## Cer 36:0;O2

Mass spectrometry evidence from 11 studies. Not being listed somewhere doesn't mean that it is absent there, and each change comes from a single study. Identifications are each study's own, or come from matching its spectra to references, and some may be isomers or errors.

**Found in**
• blood plasma (Homo sapiens): 3 studies
• tongue (Homo sapiens): 1 study
• umbilical cord blood plasma (Homo sapiens): 1 study
• cord blood plasma (Homo sapiens): 1 study
• frontal cortex (Homo sapiens): 1 study
• RCC4 cells (Homo sapiens): 1 study
• brown adipose tissue (Mus musculus): 1 study
• small intestine (Mus musculus): 1 study
• cecum (Mus musculus with Bacteroides thetaiotaomicron): 1 study
• liver (Mus musculus): 1 study
• bone marrow-derived macrophages (Mus musculus): 1 study

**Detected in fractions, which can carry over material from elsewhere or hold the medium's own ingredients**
• frontal cortex, extracellular vesicles (Homo sapiens): 1 study
• skeletal muscle, mitochondria (Mus musculus): 1 study

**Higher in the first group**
• maternal blood plasma from pregnant women; delivery vs first trimester: 1.7× (n=56)
• plasma of pregnant women; delivery vs first trimester: 1.7× (n=44)

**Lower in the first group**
• bone marrow-derived macrophages from mice; LPS plus IFNγ vs untreated: 7.3× (n=4)
• caecal samples of germ-free C57BL/6 mice colonized with Bacteroides thetaiotaomicron; SPT knockout B. thetaiotaomicron vs wild-type B. thetaiotaomicron colonization: 3200× (n=6)

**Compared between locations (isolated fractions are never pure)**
• Homo sapiens; cord blood vs first trimester maternal plasma: 3.3× higher (n=44)